Title: NFE2L3 Nuclear factor erythroid 2-related factor 3 in Homo sapiens [Q9Y4A8]

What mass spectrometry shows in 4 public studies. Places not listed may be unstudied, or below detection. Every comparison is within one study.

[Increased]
- 8 uM Bortezomib (4 h) vs untreated, proliferative cells, in human IMR90 lung fibroblasts: quantified only in Prolif. + Bortezomib (n=4)
- LPS (6 h) vs unstimulated, in human iPSC-derived macrophages (KOLF2 line) differentiated in culture: 2.8-fold (n=3)

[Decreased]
- day 1 vs day 0 of neuronal differentiation, in H9 human embryonic stem cells differentiating into induced neurons by NGN2 induction: 11-fold (n=2)
- day 2 vs day 0 of neuronal differentiation, in H9 human embryonic stem cells differentiating into induced neurons by NGN2 induction: 62-fold (n=2)
- day 4 vs day 0 of neuronal differentiation, in H9 human embryonic stem cells differentiating into induced neurons by NGN2 induction: 110-fold (n=2)
- day 6 vs day 0 of neuronal differentiation, in H9 human embryonic stem cells differentiating into induced neurons by NGN2 induction: quantified only in day 0 (n=2); this study has 2 more such comparisons
- IFNγ (250 U/ml, 48 h) vs untreated, in human MD55A3 melanoma cells: quantified only in Untreated (n=2)